NLGN2, Neuroligin-2, Homo sapiens

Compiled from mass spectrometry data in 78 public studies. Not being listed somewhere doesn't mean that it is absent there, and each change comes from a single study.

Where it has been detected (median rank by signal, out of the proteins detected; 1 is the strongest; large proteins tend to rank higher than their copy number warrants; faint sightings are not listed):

- entorhinal cortex; rank 880 of 4800 (1 study)
- 2-cell embryo; rank 1000 of 6100 (1 study)
- cerebrospinal fluid; rank 510 of 980 (8 studies, middle half 480 to 610)
- CA1 region of hippocampus; rank 1200 of 5300 (1 study)
- midbrain organoids; rank 900 of 2500 (1 study)
- parietal cortex; rank 1200 of 3700 (1 study)
- occipital cortex; rank 1400 of 3800 (1 study)
- temporal lobe; rank 1500 of 3800 (1 study)
- medulla oblongata; rank 1300 of 2900 (1 study)
- prefrontal cortex; rank 2300 of 8500 (1 study)
- iPSC-derived cortical neurons; rank 1700 of 4600 (1 study)
- white matter; rank 2100 of 6900 (1 study)
- cerebral cortex; rank 1900 of 5600 (3 studies, 1500 to 2800)
- olfactory bulb; rank 1600 of 3300 (1 study)
- cerebellum; rank 1800 of 3500 (4 studies, 1300 to 2300)
- hippocampus; rank 2000 of 4800 (3 studies, 1300 to 2200)
- brain; rank 2000 of 4500 (4 studies, 450 to 2400)
- perirhinal cortex; rank 2200 of 4900 (1 study)
- brain organoids (Homo sapiens with Oropouche virus); rank 2300 of 5200 (1 study)
- frontal cortex; rank 2000 of 3900 (4 studies, 1300 to 2500)
- temporal cortex; rank 2200 of 4800 (2 studies, 2000 to 2400)
- premotor cortex; rank 2000 of 3700 (1 study)
- hippocampal graft (Homo sapiens with Mus musculus); rank 3000 of 7600 (1 study)
- cortical organoids; rank 2700 of 5400 (2 studies, 2600 to 2800)
- iPSC-derived neural cells; rank 3400 of 8300 (1 study)
- iPSC-derived neurons; rank 3300 of 7500 (4 studies, 1400 to 4700)
- cerebral organoids; rank 3300 of 6800 (5 studies, 1900 to 4500)
- thoracic aorta; rank 3600 of 6800 (1 study)
- induced neurons; rank 4000 of 7600 (3 studies, 3800 to 4900)
- iPSC-derived midbrain dopaminergic neurons; rank 4400 of 6800 (2 studies, 4400 to 4500)
- D283 Med cells; rank 5400 of 9600 (1 study)
- iPSC-derived dopaminergic neurons; rank 5200 of 8800 (1 study)
- induced pluripotent stem cells; rank 5000 of 7700 (2 studies, 4500 to 5400)
- neural stem cells; rank 5400 of 8400 (2 studies, 4200 to 6500)
- iPSC-derived cardiomyocytes; rank 6300 of 11000 (1 study)
- TT cells; rank 5600 of 8100 (1 study)
- HEK293 cells; rank 5900 of 8700 (1 study)

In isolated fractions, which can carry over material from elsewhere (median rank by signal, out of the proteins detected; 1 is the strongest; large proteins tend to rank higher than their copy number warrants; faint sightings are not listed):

- HFFF-TERT fibroblasts, cell surface; rank 380 of 1900 (2 studies, 300 to 460)

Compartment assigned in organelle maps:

- plasma membrane; iNeurons

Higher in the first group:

- day 70 vs day 0 of differentiation [human cerebral organoids derived from stem cells]: 1.5× (n=4)
- day 120 vs day 0 of differentiation [human cerebral organoids derived from stem cells]: 1.5× (n=4)
- cortical organoids (IDMA medium) vs undifferentiated iPSCs [10-week cortical organoids differentiated from human induced pluripotent stem cells vs human induced pluripotent stem cells (UCLiOO017-A-1 line)]: quantified only in IDMA organoid (n=3)
- cortical organoids (BrainPhys medium) vs undifferentiated iPSCs [10-week cortical organoids differentiated from human induced pluripotent stem cells vs human induced pluripotent stem cells (UCLiOO017-A-1 line)]: quantified only in BrainPhys organoid (n=3)
- 14 days of differentiation (PBS) vs undifferentiated [human neural stem cells differentiated in culture for 14 days vs human neural stem cells in culture]: 4.2× (n=3)
- embryoid body differentiation vs undifferentiated stem cells [embryoid bodies differentiated from human H9 embryonic stem cells vs human H9 embryonic stem cells]: 1.9× (n=3)
- RSL3 vs vehicle (DMSO) [human HT-1080 fibrosarcoma cells]: 1.3× (n=3)
- Ngn2-induced neurons (18 days) vs hiPSCs [human hiPSC-derived Ngn2-induced neurons vs human hiPSCs]: 3.9× (n=2)
- day 1 vs day 0 of neuronal differentiation [H9 human embryonic stem cells differentiating into induced neurons by NGN2 induction]: 1.7× (n=2)
- day 2 vs day 0 of neuronal differentiation [H9 human embryonic stem cells differentiating into induced neurons by NGN2 induction]: 2.7× (n=2)
- day 4 vs day 0 of neuronal differentiation [H9 human embryonic stem cells differentiating into induced neurons by NGN2 induction]: 3.2× (n=2)
- day 6 vs day 0 of neuronal differentiation [H9 human embryonic stem cells differentiating into induced neurons by NGN2 induction]: 3.8× (n=2); this study has 4 more such comparisons
- 9 days of differentiation vs undifferentiated iPSCs [human iPSC-derived NGN2-induced glial-free excitatory neurons (igNeurons) differentiated from iPSCs]: quantified only in Day 9 (n=3)
- day 40 neurons vs undifferentiated iPSCs [human iPSC-derived NGN2-induced glial-free excitatory neurons (igNeurons) differentiated from iPSCs]: quantified only in Day 40 (n=3)
- day 3 of neuronal differentiation vs undifferentiated iPSCs [human KOLF2.1J iPSCs differentiated into neurons in culture]: 2.9× (n=5)
- day 7 of neuronal differentiation vs undifferentiated iPSCs [human KOLF2.1J iPSCs differentiated into neurons in culture]: 5.9× (n=5)
- day 10 of neuronal differentiation vs undifferentiated iPSCs [human KOLF2.1J iPSCs differentiated into neurons in culture]: 6× (n=5)
- day 14 of neuronal differentiation vs undifferentiated iPSCs [human KOLF2.1J iPSCs differentiated into neurons in culture]: 6.7× (n=5); this study has 2 more such comparisons
- day 15 of differentiation vs day 0, wild type [human LUHMES cells differentiated towards neurons in culture]: quantified only in WT day 15 (n=3)
- day 3 vs day 0 of neuronal induction, 2D culture [human ReNcell neural stem cells differentiated into neurons]: 2.1× (n=2)
- day 8 vs day 0 of neuronal induction, 2D culture [human ReNcell neural stem cells differentiated into neurons]: 2.7× (n=2)
- day 18 vs day 0 of neuronal induction, 2D culture [human ReNcell neural stem cells differentiated into neurons]: 2.6× (n=2)
- day 3 vs day 0 of neuronal induction, 3D culture [human ReNcell neural stem cells differentiated into neurons]: 1.4× (n=2)
- day 8 vs day 0 of neuronal induction, 3D culture [human ReNcell neural stem cells differentiated into neurons]: 1.9× (n=2)
- heterozygous USP7 knockout vs wild type, differentiated [human SH-SY5Y neuroblastoma cells]: 1.8× (n=3)
- DOT1L inhibitor plus EZH2 inhibitor vs DMSO [human SU-DHL-6 diffuse large B cell lymphoma cells]: 2× (n=4)

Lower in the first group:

- hypoxia (1% O2, 1 week) vs normoxia (21% O2) [human HEK293 wild-type cells]: quantified only in Normoxia (n=3)
- vaccinia virus infection (18 h) vs mock [human HFFF-TERT fibroblasts, cell-surface glycoprotein enrichment]: 2.3× (n=2)
- Inflachromene (5 days) vs untreated [proliferative early-passage human IMR90 lung fibroblasts]: 2.4× (n=3)
- JC polyomavirus infection (day 21) vs mock infection [small extracellular vesicles from the supernatant of human iPSC-derived astrocytes]: 1.7× (n=4)
- JC polyomavirus infection (day 28) vs mock infection [small extracellular vesicles from the supernatant of human iPSC-derived astrocytes]: 2× (n=4)
- TNFα and IL-1β stimulation (14 days) vs unstimulated [small extracellular vesicles from the supernatant of human iPSC-derived astrocytes]: 2.3× (n=5)
- HSV-1 (MOI 0.1, 5 days) vs mock infection [human iPSC-derived (KOLF2.1J) neurons differentiated for 21 days]: 2× (n=3)
- HSV-1 (MOI 1, 5 days) vs mock infection [human iPSC-derived (KOLF2.1J) neurons differentiated for 21 days]: 2.3× (n=3)
- day 21 of differentiation vs day 0 iPSCs [human Ff-I01 iPSCs differentiated into hepatocyte-like cells in 2D culture]: 2× (n=3)
- compound T (48 h) vs DMSO [human LNCaP cells]: 1.5× (n=3)
- compound T (48 h) vs DMSO [human PC3 cells]: 1.8× (n=3)
- 10 µM TBBPA vs DMSO (8 days) [in vitro differentiated human SGBS adipocytes]: 2.5× (n=4)

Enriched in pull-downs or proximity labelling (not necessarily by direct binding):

- anti-PD-L1 proximity biotinylation pull-down vs IgG1 isotype control [streptavidin pull-downs of surface proximity-biotinylated proteins from human BLM melanoma cells]: 4.1× (n=3)
- biotinylated glycoproteins vs non-biotinylated background, parental cells [cell surface of human 293T cells]: 120× (n=4)
- endocytosed biotinylated capture vs control capture, hypoxia [streptavidin pull-downs from patient-derived glioblastoma culture U3047MG]: quantified only in Endocytosed hypoxia (n=3)
- surface-biotinylated capture vs control capture, hypoxia [streptavidin pull-downs from patient-derived glioblastoma culture U3017MG]: quantified only in Surface hypoxia (n=3)
- endocytosed biotinylated capture vs control capture, hypoxia [streptavidin pull-downs from patient-derived glioblastoma culture U3017MG]: quantified only in Endocytosed hypoxia (n=3)

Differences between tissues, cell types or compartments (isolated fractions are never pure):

- isolated cerebral vessels vs bulk cortical tissue [cortical brain tissue of healthy adult humans]: 6.2× lower (n=4)

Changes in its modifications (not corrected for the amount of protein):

- S713 phosphorylation (Q8NFZ4): DYRK1B-SFB overexpression (doxycycline, 36 h) vs DYRK1B control line [human RPE1 epithelial cells]: 1.8× higher (n=2)
- S718 phosphorylation (Q8NFZ4): 10% serum (10 min) vs untreated [human cardiac myocytes (HCM) in culture]: 24× higher (n=4)
- S720 phosphorylation (Q8NFZ4): 10% serum (10 min) vs untreated [human cardiac myocytes (HCM) in culture]: 63× higher (n=4)